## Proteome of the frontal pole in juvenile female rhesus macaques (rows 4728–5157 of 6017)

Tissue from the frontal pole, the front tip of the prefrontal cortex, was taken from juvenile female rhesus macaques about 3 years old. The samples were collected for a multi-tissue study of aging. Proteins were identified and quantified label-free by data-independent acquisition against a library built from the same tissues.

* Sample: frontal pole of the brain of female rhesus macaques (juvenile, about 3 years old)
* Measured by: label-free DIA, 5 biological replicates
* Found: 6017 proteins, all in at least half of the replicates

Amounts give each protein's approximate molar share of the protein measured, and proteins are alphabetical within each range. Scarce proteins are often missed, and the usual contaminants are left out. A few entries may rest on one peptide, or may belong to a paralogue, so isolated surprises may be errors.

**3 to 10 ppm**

| gene or accession | accession | description |
| --- | --- | --- |
| A0A0B4J1D0 | A0A0B4J1D0 |  |
| A0A1D5Q043 | A0A1D5Q043 |  |
| A0A1D5Q1X9 | A0A1D5Q1X9 |  |
| A0A1D5Q3J7 | A0A1D5Q3J7 |  |
| A0A1D5Q4D3 | A0A1D5Q4D3 |  |
| A0A1D5Q4N9 | A0A1D5Q4N9 |  |
| A0A1D5Q5Y3 | A0A1D5Q5Y3 |  |
| A0A1D5Q612 | A0A1D5Q612 |  |
| A0A1D5Q6Q8 | A0A1D5Q6Q8 |  |
| A0A1D5Q7W8 | A0A1D5Q7W8 |  |
| A0A1D5Q9F0 | A0A1D5Q9F0 |  |
| A0A1D5QDZ5 | A0A1D5QDZ5 |  |
| A0A1D5QEG7 | A0A1D5QEG7 |  |
| A0A1D5QGA5 | A0A1D5QGA5 |  |
| A0A1D5QHM7 | A0A1D5QHM7 |  |
| A0A1D5QIE6 | A0A1D5QIE6 |  |
| A0A1D5QIF1 | A0A1D5QIF1 |  |
| A0A1D5QJ98 | A0A1D5QJ98 |  |
| A0A1D5QKB6 | A0A1D5QKB6 |  |
| A0A1D5QKV1 | A0A1D5QKV1 |  |
| A0A1D5QLD7 | A0A1D5QLD7 |  |
| A0A1D5QNK9 | A0A1D5QNK9 |  |
| A0A1D5QNU0 | A0A1D5QNU0 |  |
| A0A1D5QS34 | A0A1D5QS34 |  |
| A0A1D5QT96 | A0A1D5QT96 |  |
| A0A1D5QUE9 | A0A1D5QUE9 |  |
| A0A1D5QUQ3 | A0A1D5QUQ3 |  |
| A0A1D5QY58 | A0A1D5QY58 |  |
| A0A1D5QZN6 | A0A1D5QZN6 |  |
| A0A1D5R074 | A0A1D5R074 |  |
| A0A1D5R0S2 | A0A1D5R0S2 |  |
| A0A1D5R1J0 | A0A1D5R1J0 |  |
| A0A1D5R1Z9 | A0A1D5R1Z9 |  |
| A0A1D5R3L5 | A0A1D5R3L5 |  |
| A0A1D5R4E3 | A0A1D5R4E3 |  |
| A0A1D5R7Q3 | A0A1D5R7Q3 |  |
| A0A1D5R8A6 | A0A1D5R8A6 |  |
| A0A1D5R8K1 | A0A1D5R8K1 |  |
| A0A1D5RA99 | A0A1D5RA99 |  |
| A0A1D5RAA7 | A0A1D5RAA7 |  |
| A0A1D5RB05 | A0A1D5RB05 |  |
| A0A1D5RBN3 | A0A1D5RBN3 |  |
| A0A1D5RDK5 | A0A1D5RDK5 |  |
| ABCF3 | G7MJ58 | ATP-binding cassette sub-family F member 3 |
| ABLIM3 | H9EPC9 | Actin binding LIM protein family member 3 |
| ACBD5 | F7FYH0 | Acyl-CoA-binding domain-containing protein 5 |
| ACOT11 | A0A1D5Q0H6 | Acyl-CoA thioesterase 11 |
| ACVR2A | F7HPH2 | Serine/threonine-protein kinase receptor |
| ADCK5 | F7E4W0 | AarF domain containing kinase 5 |
| ADORA2A | A0A1D5QGB3 | Cytospin-A |
| AFDN | F7HG05 | Afadin |
| AMBP | F6UQI4 | Protein AMBP |
| AMFR | H9FSX0 | E3 ubiquitin-protein ligase AMFR |
| AMPD3 | A0A1D5Q0J6 | AMP deaminase |
| ANKDD1A | F7G8D5 | Ankyrin repeat and death domain containing 1A |
| ANKRD13D | F7AK65 | Ankyrin repeat domain 13D |
| ANO10 | F6SHV4 | Anoctamin |
| APC | A0A1D5Q593 | Adenomatous polyposis coli protein |
| APOC1B | H9FNA4 | Apolipoprotein C-I, basic form |
| ARHGEF18 | H9F3R2 | Rho guanine nucleotide exchange factor 18 isoform b |
| ARHGEF40 | F7HDQ8 | Rho guanine nucleotide exchange factor 40 |
| ARMH3 | H9EQ89 | UPF0668 protein C10orf76 |
| ATL3 | A0A1D5R9H0 | Atlastin GTPase 3 |
| ATP11A | F7HJX3 | Phospholipid-transporting ATPase |
| ATPAF2 | H9YWY9 | ATP synthase mitochondrial F1 complex assembly factor 2 |
| B3GAT3 | G7NCT7 | Galactosylgalactosylxylosylprotein 3-beta-glucuronosyltransferase |
| BAD | A0A1D5QBW1 | BCL2 associated agonist of cell death |
| BCAR1 | A0A1D5QE98 | BCAR1 scaffold protein, Cas family member |
| BCAS2 | H9F9U8 | Pre-mRNA-splicing factor SPF27 |
| BECN1 | A0A1D5R9M3 | Beclin-1 |
| BORCS7 | G7N115 | BLOC-1-related complex subunit 7 |
| BRINP2 | F6U723 | BMP/retinoic acid inducible neural specific 2 |
| BTN3A3 | A0A330KVG5 | RING-type E3 ubiquitin transferase |
| C1QB | G7MHG1 | Complement C1q B chain |
| C2orf64 | H9FV01 | Cytochrome c oxidase assembly factor 5 |
| C2orf72 | H9F3U8 | Uncharacterized protein C2orf72 |
| C4BPA | F6RNZ2 | C4b-binding protein alpha chain |
| C9 | F7GRY2 | Complement component C9 |
| CALY | F6VEL3 | Calcyon neuron specific vesicular protein |
| CAMLG | H9G0B7 | Guided entry of tail-anchored proteins factor |
| CBLN4 | F6UDG5 | Cerebellin-4 |
| CBX5 | F7C841 | Chromobox 5 |
| CCDC47 | F7AHG4 | PAT complex subunit CCDC47 |
| CCDC51 | G7MIQ4 | Coiled-coil domain containing 51 |
| CCM2 | A0A1D5Q4X9 | CCM2 scaffold protein |
| CCPG1 | F7GTF3 | Cell cycle progression 1 |
| CELSR2 | F6SGH4 | Cadherin EGF LAG seven-pass G-type receptor 2 |
| CFH | H9H3P6 | Complement factor H |
| CHN2 | A0A1D5QMR4 | Chimaerin |
| CLN6 | H9YYU2 | CLN6 transmembrane ER protein |
| CLYBL | F7ETT5 | Citramalyl-CoA lyase, mitochondrial |
| CNOT9 | G7N8X3 | CCR4-NOT transcription complex subunit 9 |
| COG2 | F6TLS1 | Conserved oligomeric Golgi complex subunit 2 |
| COX11 | G7NHP1 | Cytochrome c oxidase assembly protein COX11, mitochondrial |
| CPTP | F6RDA0 | Ceramide-1-phosphate transfer protein |
| CSMD2 | F7GQF1 | CUB and Sushi multiple domains 2 |
| CSRP2 | H9ENY8 | Cysteine and glycine-rich protein 2 |
| CTPS2 | G7NSB3 | CTP synthase |
| CTSA | A0A1D5QXD6 | Carboxypeptidase |
| CYBC1 | A0A1D5R482 | Essential for reactive oxygen species protein |
| CYP27A1 | F7HD06 | Cytochrome P450 family 27 subfamily A member 1 |
| CYSTM1 | F6YFX0 | Cysteine-rich and transmembrane domain-containing protein 1 |
| DAP | H9FQM1 | Death-associated protein 1 |
| DCAF8 | A0A1D5Q9K3 | DDB1 and CUL4 associated factor 8 |
| DDX46 | H9G2L2 | Probable ATP-dependent RNA helicase DDX46 |
| DGKG | F6RTS2 | Diacylglycerol kinase |
| DGKH | F6UYE9 | Diacylglycerol kinase |
| DHCR24 | F7ECX2 | Delta(24)-sterol reductase |
| DHRS7 | I0FSI3 | Dehydrogenase/reductase SDR family member 7 |
| DHRS7B | A0A1D5QKN8 | Dehydrogenase/reductase SDR family member 7B |
| DHX36 | F6U0W0 | ATP-dependent DNA/RNA helicase DHX36 |
| DIS3L2 | H9FPW8 | DIS3-like exonuclease 2 |
| DISP2 | F7E6M7 | Protein dispatched homolog 2 |
| DNAJC10 | A0A1D5Q0W8 | DnaJ homolog subfamily C member 10 |
| DOCK1 | F6YN59 | Dedicator of cytokinesis 1 |
| DPH5 | F6S1G5 | diphthine methyl ester synthase |
| DTD2 | F6VY10 | D-aminoacyl-tRNA deacylase 2 |
| DYNLT1 | F6QZS9 | Dynein light chain Tctex-type 1 |
| EFNB1 | F7H0J3 | Ephrin-B1 |
| EGFR | A0A1D5QLH2 | Receptor protein-tyrosine kinase |
| EGK_00715 | G7MGR2 | 5-cytosine rRNA methyltransferase NSUN4 |
| EGK_01109 | G7MII8 | Membrane-associated guanylate kinase, WW and PDZ domain-containing protein 3 |
| EGK_01665 | G7MEK8 | Ribosomal protein S6 kinase delta-1 |
| EGK_03165 | G7N4C6 | Tetratricopeptide repeat protein 38 |
| EGK_03765 | G7N795 | Integrin alpha-7 |
| EGK_03952 | G7N7Q2 | Tropomyosin alpha-3 chain |
| EGK_03953 | G7N7Q3 | Palmitoyltransferase |
| EGK_03957 | G7N7Q6 | Neuron navigator 3 |
| EGK_04150 | G7N5D9 | Periodic tryptophan protein 1 homolog |
| EGK_04242 | G7N5S1 | Serine/threonine-protein kinase TAO3 |
| EGK_04557 | G7N8D0 | Endoplasmic reticulum junction formation protein lunapark |
| EGK_05476 | G7NAF0 | Lipid droplet-regulating VLDL assembly factor AUP1 |
| EGK_05482 | G7NAF6 | Protein phosphatase 1 regulatory subunit 14 |
| EGK_05544 | G7NAK7 | Threonine synthase-like 2 |
| EGK_05728 | G7NB11 | Transmembrane protein 163 |
| EGK_06982 | G7NCK0 | NLR family member X1 |
| EGK_07156 | G7NEV0 | UDP-N-acetylhexosamine pyrophosphorylase-like protein 1 |
| EGK_07760 | G7NGA0 | Frataxin, mitochondrial |
| EGK_07988 | G7NHS6 | WD repeat-containing protein 81 |
| EGK_08023 | G7NHV6 | Sedoheptulokinase |
| EGK_08731 | G7NIK9 | Signal transducer and activator of transcription |
| EGK_09171 | G7NJS1 | Sacsin |
| EGK_10277 | G7NMP5 | Calcium homeostasis endoplasmic reticulum protein |
| EGK_10594 | G7NNK5 | Leucine-rich repeat and fibronectin type III domain-containing protein 1 |
| EGK_11636 | G7MIM3 | Aminomethyltransferase |
| EGK_11884 | G7MJ92 | Phosphatidylinositol 4,5-bisphosphate 3-kinase catalytic subunit alpha isoform |
| EGK_12150 | G7MJY6 | 3-oxoacyl-[acyl-carrier-protein] synthase, mitochondrial |
| EGK_12594 | G7NQ09 | ubiquitinyl hydrolase 1 |
| EGK_12806 | G7NPD0 | Metallothionein |
| EGK_16900 | G7MUW6 | Lysine-specific demethylase |
| EGK_18289 | G7MYA9 | Protein farnesyltransferase subunit beta |
| EGK_18301 | G7MYB8 | Protein PALS1 |
| EGK_18699 | G7N0I9 | Mitochondrial peptide methionine sulfoxide reductase |
| EGK_19519 | G7N1Q8 | Peptide-methionine (R)-S-oxide reductase |
| EHBP1 | F6VU81 | EH domain binding protein 1 |
| EIF4E2 | F7H359 | Eukaryotic translation initiation factor 4E type 2 |
| EMC8 | A0A1D5R636 | ER membrane protein complex subunit 8 |
| ENTPD3 | F6XK13 | Ectonucleoside triphosphate diphosphohydrolase 3 |
| ERAL1 | F7H299 | GTPase Era, mitochondrial |
| ETNPPL | A0A1D5RHM0 | Ethanolamine-phosphate phospho-lyase |
| F6QE28 | F6QE28 |  |
| F6REP5 | F6REP5 |  |
| F6S1Y6 | F6S1Y6 |  |
| F6S3T8 | F6S3T8 |  |
| F6SMR4 | F6SMR4 |  |
| F6SXG0 | F6SXG0 |  |
| F6T381 | F6T381 |  |
| F6UW16 | F6UW16 |  |
| F6X927 | F6X927 |  |
| F6Z3X4 | F6Z3X4 |  |
| F6ZV06 | F6ZV06 |  |
| F7AGN0 | F7AGN0 |  |
| F7B0I7 | F7B0I7 |  |
| F7B2W8 | F7B2W8 |  |
| F7BKH1 | F7BKH1 |  |
| F7CVA5 | F7CVA5 |  |
| F7EBS1 | F7EBS1 |  |
| F7G2D8 | F7G2D8 |  |
| F7G828 | F7G828 |  |
| F7GQR6 | F7GQR6 |  |
| F7GVL9 | F7GVL9 |  |
| F7GWL9 | F7GWL9 |  |
| F7H066 | F7H066 |  |
| F7H3K9 | F7H3K9 |  |
| F7H436 | F7H436 |  |
| F7HL19 | F7HL19 |  |
| F7HLU8 | F7HLU8 |  |
| F7HP24 | F7HP24 |  |
| FAIM2 | F6W758 | Protein lifeguard 2 |
| FAM151B | A0A1D5RGS8 | Family with sequence similarity 151 member B |
| FAM21A | H9FSC8 | WASH complex subunit FAM21A |
| FAM234B | F6UQ54 | Family with sequence similarity 234 member B |
| FBXO21 | F6VIF1 | F-box protein 21 |
| FEZ1 | A0A1D5RD14 | Fasciculation and elongation protein zeta 1 |
| FHIP1B | A0A1D5QI05 | FHF complex subunit HOOK-interacting protein 1B |
| FHL3 | A0A1D5QLX7 | Four and a half LIM domains protein 3 |
| FIBP | F7F859 | FGF1 intracellular binding protein |
| FLRT2 | F7BEN4 | Fibronectin leucine rich transmembrane protein 2 |
| FLYWCH2 | F7C0Y1 | FLYWCH family member 2 |
| FMOD | F7FA56 | Fibromodulin |
| FOCAD | F7DMA4 | Focadhesin |
| GAN | F6V530 | Gigaxonin |
| GARNL3 | F6TUF4 | GTPase-activating Rap/Ran-GAP domain-like protein 3 |
| GATC | G7N5Y7 | Glutamyl-tRNA(Gln) amidotransferase subunit C, mitochondrial |
| GBF1 | F7GVX8 | Golgi-specific brefeldin A-resistance guanine nucleotide exchange factor 1 |
| GCAT | F7DZL7 | Glycine C-acetyltransferase |
| GDPGP1 | F7FPR4 | GDP-D-glucose phosphorylase 1 |
| GIGYF2 | F6PUP5 | GRB10 interacting GYF protein 2 |
| GIMAP4 | F6W7B1 | GTPase, IMAP family member 4 |
| GIT2 | F7BFQ7 | GIT ArfGAP 2 |
| GNPAT | F6VSZ9 | Dihydroxyacetone phosphate acyltransferase |
| GOLGB1 | F7FS54 | Golgin B1 |
| GRAMD1A | A0A1D5QJH7 | GRAM domain containing 1A |
| GRAMD1B | A0A1D5QQJ0 | GRAM domain containing 1B |
| GRB10 | F7F404 | Growth factor receptor bound protein 10 |
| GRID1 | F7HBB4 | Glutamate receptor |
| GRIK2 | A0A1D5QCT3 | Glutamate receptor |
| GRK6 | F7FY59 | G protein-coupled receptor kinase |
| GSG1L | F6Q0M1 | Germ cell-specific gene 1-like protein |
| GTPBP1 | A0A1D5REG1 | GTP-binding protein 1 |
| H9EV60 | H9EV60 |  |
| H9FWB0 | H9FWB0 |  |
| H9FWG1 | H9FWG1 |  |
| H9H2M7 | H9H2M7 |  |
| HECW1 | F6RAK3 | HECT-type E3 ubiquitin transferase |
| HEXA | F7GQ07 | Beta-hexosaminidase |
| HSPA14 | F7GYX0 | Heat shock 70 kDa protein 14 |
| HSPB6 | F6PQ65 | Heat shock protein beta-6 |
| HSPBP1 | F7H7X0 | Hsp70-binding protein 1 |
| HTATSF1 | F7HDT6 | 17S U2 SnRNP complex component HTATSF1 |
| I2CY82 | I2CY82 |  |
| IGFBP2 | H9F8W4 | Insulin-like growth factor-binding protein 2 |
| IL1RAP | F6ZL12 | Interleukin-1 receptor accessory protein |
| INSR | A0A1D5QCC6 | Tyrosine-protein kinase receptor |
| ISLR2 | F7GQX3 | Immunoglobulin superfamily containing leucine-rich repeat protein 2 |
| ITGB4 | F7DF99 | Integrin beta |
| KCNJ6 | F7DHW8 | G protein-activated inward rectifier potassium channel 2 |
| KCTD10 | A0A1D5Q9X2 | Potassium channel tetramerization domain containing 10 |
| KIAA0930 | A0A1D5QAU6 | KIAA0930 |
| KIFC2 | F7H4S1 | Kinesin-like protein |
| LACTB | F7EXQ6 | Serine beta-lactamase-like protein LACTB, mitochondrial |
| LAMA4 | F6PZI2 | Laminin subunit alpha-4 |
| LARP4B | A0A1D5QYJ6 | La ribonucleoprotein 4B |
| LARP6 | F7GPJ2 | La ribonucleoprotein 6, translational regulator |
| LBR | F7EBC6 | Delta(14)-sterol reductase LBR |
| LGALS3 | F7ETJ8 | Galectin |
| LGALS8 | F6UKX3 | Galectin |
| LINGO2 | F7HGM2 | Leucine rich repeat and Ig domain containing 2 |
| LOC717842 | F6R281 | Protein misato homolog 1 |
| LOC720399 | F7HJP6 | 3-keto-steroid reductase/17-beta-hydroxysteroid dehydrogenase 7 |
| LRFN3 | F7CQ48 | Leucine-rich repeat and fibronectin type-III domain-containing protein 3 |
| LRIG1 | F7GYS1 | Leucine rich repeats and immunoglobulin like domains 1 |
| LRRC14 | F6TDK7 | Leucine-rich repeat-containing protein 14 |
| LRRK2 | F7C7Z0 | Leucine-rich repeat serine/threonine-protein kinase 2 |
| LTN1 | F6SDK4 | E3 ubiquitin-protein ligase listerin |
| MAGI3 | H9F7C8 | Membrane-associated guanylate kinase, WW and PDZ domain-containing protein 3 |
| MAPK8 | F6ZKC0 | Stress-activated protein kinase JNK |
| MATK | A0A1D5Q5Z2 | Tyrosine-protein kinase |
| MB21D2 | A0A1D5QNN7 | Nucleotidyltransferase MB21D2 |
| MBL1 | F7H263 | Mannose-binding protein C |
| MCC | A0A1D5Q4C5 | MCC regulator of WNT signaling pathway |
| MDGA1 | F6S264 | MAM domain-containing glycosylphosphatidylinositol anchor protein 1 |
| MEIKIN | A0A1D5R2L9 | Long-chain-fatty-acid--CoA ligase |
| MIPEP | A0A1D5R1X3 | Mitochondrial intermediate peptidase |
| MMAA | F7GUL5 | Metabolism of cobalamin associated A |
| MOAP1 | H9H5R3 | Modulator of apoptosis 1 |
| MON1A | A0A1D5QTN8 | Vacuolar fusion protein MON1 homolog |
| MPV17 | F6XUI6 | Mitochondrial inner membrane protein Mpv17 |
| MRPL13 | F7HQC8 | Large ribosomal subunit protein uL13m |
| MRPL47 | F6ZQ94 | Large ribosomal subunit protein uL29m |
| MRPS35 | F7DXV5 | 28S ribosomal protein S35, mitochondrial isoform 1 |
| MSH2 | F6SXQ1 | DNA mismatch repair protein |
| MTAP | F6RQL9 | S-methyl-5'-thioadenosine phosphorylase |
| MTMR12 | F7HMK6 | Myotubularin-related protein 12 |
| MTR | F6T0P5 | Methionine synthase |
| MVK | F6UC44 | Mevalonate kinase |
| MYCBP2 | A0A1D5R2D2 | RCR-type E3 ubiquitin transferase |
| NAA30 | F6UYE1 | N-alpha-acetyltransferase 30 |
| NAA80 | F7HA21 | N-alpha-acetyltransferase 80 |
| NBL1 | A0A1D5Q2D2 | Neuroblastoma suppressor of tumorigenicity 1 |
| NDUFAF8 | G7NH88 | NADH:ubiquinone oxidoreductase complex assembly factor 8 |
| NGLY1 | F6WC45 | Peptide-N(4)-(N-acetyl-beta-glucosaminyl)asparagine amidase |
| NHSL3 | A0A1D5Q9P8 | NHS like 3 |
| NOCT | F7AU03 | Nocturnin |
| NPC1 | A0A1D5Q618 | NPC intracellular cholesterol transporter 1 |
| NT5DC1 | F7G2B7 | 5'-nucleotidase domain-containing protein 1 |
| NUDT12 | F7H9P5 | NAD-capped RNA hydrolase NUDT12 |
| NUP133 | F6SAY2 | Nucleoporin 133 |
| NUP50 | F6YDF5 | Nuclear pore complex protein Nup50 |
| NUP62 | F6ZN69 | Nuclear pore glycoprotein p62 |
| NUP85 | A0A1D5RJP4 | Nuclear pore complex protein Nup85 |
| OGFRL1 | F7FLT3 | Opioid growth factor receptor like 1 |
| OSBPL10 | F6UA30 | Oxysterol-binding protein |
| PABPC5 | H9FA41 | Polyadenylate-binding protein 5 |
| PAK4 | A0A1D5QPF3 | non-specific serine/threonine protein kinase |
| PANK2 | F7FW50 | pantothenate kinase |
| PCBP3 | F7EKE2 | Poly(rC) binding protein 3 |
| PCNA | F6ZD63 | DNA sliding clamp PCNA |
| PDCL | F7F3M0 | Phosducin-like protein |
| PDE8B | A0A1D5QKM2 | Phosphodiesterase |
| PENK | G7MZE3 | Proenkephalin-A |
| PEX16 | A0A1D5RGL5 | Peroxisomal membrane protein PEX16 |
| PEX5 | F6YWE9 | Peroxisomal targeting signal 1 receptor |
| PJA2 | G7MVI6 | RING-type E3 ubiquitin transferase |
| PLD2 | F6VWY6 | Phospholipase |
| PLEKHB1 | A0A1D5Q1E7 | Pleckstrin homology domain containing B1 |
| PPIE | F6X005 | Peptidyl-prolyl cis-trans isomerase E |
| PPP1R12B | A0A1D5QL90 | Protein phosphatase 1 regulatory subunit |
| PPP1R16B | G7N4U8 | Protein phosphatase 1 regulatory inhibitor subunit 16B |
| PPP1R3D | F6QS91 | Protein phosphatase 1 regulatory subunit |
| PPP6R1 | F7AF94 | Protein phosphatase 6 regulatory subunit 1 |
| PPP6R3 | A0A1D5QT84 | Protein phosphatase 6 regulatory subunit 3 |
| PRAG1 | F7HNW3 | Inactive tyrosine-protein kinase PRAG1 |
| PRKCI | F6WY19 | Protein kinase C |
| PRKG1 | F7G3L7 | cGMP-dependent protein kinase |
| PRODH | H9F2R9 | Proline dehydrogenase |
| PRPF3 | F7GUG7 | U4/U6 small nuclear ribonucleoprotein Prp3 |
| PRPF4 | F6TT47 | U4/U6 small nuclear ribonucleoprotein Prp4 |
| PRR7 | H9F4S2 | Proline-rich protein 7 |
| PSEN1 | F7AGU8 | Presenilin |
| PSME2 | F7FF43 | Proteasome activator complex subunit 2 |
| PUM1 | F6Z785 | Pumilio homolog 1 |
| PVRL3 | H9F8Y1 | Nectin-3 |
| PYGL | A0A1D5R480 | Alpha-1,4 glucan phosphorylase |
| RAB11FIP2 | F7DNB3 | Rab11 family-interacting protein 2 |
| RAB28 | A0A1D5QL69 | RAB28, member RAS onco family |
| RAF1 | A0A1D5QK38 | RAF proto-oncogene serine/threonine-protein kinase |
| RASA3 | F6SWS4 | Ras GTPase-activating protein 3 |
| RB1CC1 | A0A1D5QD68 | RB1-inducible coiled-coil protein 1 |
| RBM15 | F6V5Q1 | RNA-binding protein 15 |
| RCC2 | H9ZB97 | Protein RCC2 |
| RCSD1 | A0A1D5R2F5 | RCSD domain containing 1 |
| RECQL | F7G353 | ATP-dependent DNA helicase |
| RETREG3 | A0A1D5R964 | Reticulophagy regulator family member 3 |
| RFX1 | F6Y5S3 | Regulatory factor X1 |
| RIMS4 | F7BRK3 | Regulating synaptic membrane exocytosis 4 |
| RIOX1 | F6YUZ8 | Bifunctional lysine-specific demethylase and histidyl-hydroxylase |
| RNF123 | G7ML89 | E3 ubiquitin-protein ligase RNF123 |
| RNF181 | F7DVR9 | E3 ubiquitin-protein ligase RNF181 |
| RPA3 | F6TGA8 | Replication protein A 14 kDa subunit |
| RPRD1B | F6ZTV4 | Regulation of nuclear pre-mRNA domain-containing protein |
| RPS6KA4 | F6SDH6 | non-specific serine/threonine protein kinase |
| RSL1D1 | A0A1D5QK61 | Ribosomal L1 domain-containing protein 1 |
| SARM1 | F6UL84 | NAD(+) hydrolase SARM1 |
| SCN8A | A0A1D5QIN6 | Sodium channel protein |
| SDSL | F7BEL5 | L-serine deaminase |
| SEC24A | F7C397 | SEC24 homolog A, COPII coat complex component |
| SEC63 | F6U4K6 | Translocation protein SEC63 homolog |
| SELENOT | F6U3K0 | Selenoprotein T |
| SEPTIN10 | A0A1D5QPP0 | Septin 10 |
| SERGEF | A0A1D5R8E5 | Secretion-regulating guanine nucleotide exchange factor |
| SERPINH1 | F7D5P2 | Serpin H1 |
| SETD3 | F7DAH4 | protein-histidine N-methyltransferase |
| SF3B4 | F7FGV3 | Splicing factor 3B subunit 4 |
| SF3B5 | F6X220 | Splicing factor 3B subunit 5 |
| SGCE | A0A1D5QIX0 | Epsilon-sarcoglycan |
| SGPL1 | A0A1D5Q9Q4 | Sphingosine-1-phosphate lyase 1 |
| SKIC2 | A0A1D5Q9D5 | Superkiller complex protein 2 |
| SKIC3 | F7DAC0 | Superkiller complex protein 3 |
| SLC24A4 | F6S7H4 | Solute carrier family 24 member 4 |
| SLC25A51 | F7F3D4 | Mitochondrial carrier triple repeat protein 1 |
| SLC29A1 | F7GST2 | Heat shock protein 90 alpha family class B member 1 |
| SLC38A1 | F7GW54 | Solute carrier family 38 member 1 |
| SLC41A3 | F7H8V4 | Solute carrier family 41 member |
| SLIT1 | F7CX22 | Slit homolog 1 protein |
| SMARCC2 | A0A1D5RIN8 | SWI/SNF related, matrix associated, actin dependent regulator of chromatin subfamily c member 2 |
| SMG8 | F7HS41 | Nonsense-mediated mRNA decay factor SMG8 |
| SNAP23 | A0A1D5QYR9 | Synaptosomal-associated protein |
| SNX17 | A0A1D5QIM9 | Sorting nexin-17 |
| SNX8 | A0A1D5QR07 | Sorting nexin-8 |
| SPATS2L | A0A1D5Q2L8 | SPATS2-like protein isoform a |
| SPECC1 | F6YFR0 | Sperm antigen with calponin homology and coiled-coil domains 1 |
| SPHK2 | F6XJ54 | sphingosine kinase |
| SPHKAP | F6ZJC9 | SPHK1 interactor, AKAP domain containing |
| SPOCK1 | F7B8Z2 | Testican-1 |
| SPTA1 | F6YK03 | Spectrin alpha chain, erythrocytic 1 |
| SPTLC1 | H9FNT1 | Serine palmitoyltransferase 1 |
| SSBP3 | F7HMU7 | Single stranded DNA binding protein 3 |
| STARD7 | F7DID6 | StAR-related lipid transfer protein 7, mitochondrial |
| STAT3 | F7G8G5 | Signal transducer and activator of transcription |
| STIM2 | F7EUD7 | Stromal interaction molecule 2 |
| STK38L | F7E684 | non-specific serine/threonine protein kinase |
| SUPT4H1 | F6SS75 | Transcription elongation factor SPT4 |
| TAB3 | F6RZ83 | TGF-beta activated kinase 1 (MAP3K7) binding protein 3 |
| TBC1D23 | F7GGM6 | TBC1 domain family member 23 |
| TBC1D5 | A0A1D5Q232 | TBC1 domain family member 5 |
| TBC1D7 | G7MQR4 | TBC1 domain family member 7 |
| TBCEL | F7HAJ3 | Tubulin-specific chaperone cofactor E-like protein |
| TBR1 | F7HMW5 | T-box brain protein 1 |
| THSD7A | A0A1D5Q348 | Thrombospondin type-1 domain-containing protein 7A |
| THUMPD1 | F6Z305 | THUMP domain-containing protein 1 |
| TLE1 | A0A1D5Q377 | TLE family member 1, transcriptional corepressor |
| TMEM63B | F6QJC2 | Transmembrane protein 63B |
| TMEM63C | G7MYW2 | Transmembrane protein 63C |
| TMEM68 | F6SPE5 | Transmembrane protein 68 |
| TOR1A | H9FQW3 | Torsin |
| TRAPPC8 | F7DHT0 | Trafficking protein particle complex subunit 8 |
| TRIM36 | A0A1D5QZ67 | Tripartite motif-containing protein 5 |
| TRMT10C | F7EUC5 | tRNA methyltransferase 10 homolog C |
| TTC39C | A0A1D5R7K8 | Tetratricopeptide repeat domain 39C |
| TUBGCP2 | F6VFC0 | Gamma-tubulin complex component |
| TUBGCP4 | A0A1D5QGH8 | Gamma-tubulin complex component |
| TXLNA | G7MI83 | Alpha-taxilin |
| UBE2A | F7GU37 | Ubiquitin conjugating enzyme E2 A |
| UBL5 | H9YVU4 | Ubiquitin-like protein 5 |
| ULK1 | F6QIW8 | non-specific serine/threonine protein kinase |
| UNC119B | I0FGY1 | Protein unc-119 homolog B |
| UNK | F7GKT1 | RING finger protein unkempt homolog |
| USP24 | F6TPR6 | Ubiquitin carboxyl-terminal hydrolase 24 |
| USP35 | F7HK70 | Ubiquitin specific peptidase 35 |
| USP39 | F6ZVX7 | ubiquitinyl hydrolase 1 |
| USP43 | F7ANL9 | ubiquitinyl hydrolase 1 |
| UTRN | H9FZC6 | Utrophin |
| VLDLR | F6WNN2 | Very low-density lipoprotein receptor |
| VPRBP | G7ML53 | DDB1- and CUL4-associated factor 1 |
| VSTM2L | F7BBN4 | V-set and transmembrane domain-containing protein 2-like protein |
| VWF | A0A1D5R0L5 | von Willebrand factor |
| WASHC3 | A0A1D5QMF4 | WASH complex subunit 3 |
| WASHC4 | F6YM62 | WASH complex subunit 4 |
| WASHC5 | H9G2L5 | WASH complex subunit 5 |
| WDR11 | F7ELQ5 | WD repeat-containing protein 11 |
| WLS | F6W7D4 | Wnt ligand secretion mediator |
| WSB2 | F6QMU0 | WD repeat and SOCS box-containing protein 2 |
| WWC1 | F6SW62 | WW and C2 domain containing 1 |
| WWOX | F6S5M5 | WW domain-containing oxidoreductase |
| YIPF3 | F7FAC0 | Protein YIPF3 |
| YLPM1 | G7MYT7 | YLP motif-containing protein 1 |
| YME1L1 | F7FYV3 | ATP-dependent zinc metalloprotease YME1L1 |
| YPEL5 | F6Y2U2 | Protein yippee-like |
| YTHDF2 | A0A1D5QRD2 | YTH domain-containing family protein |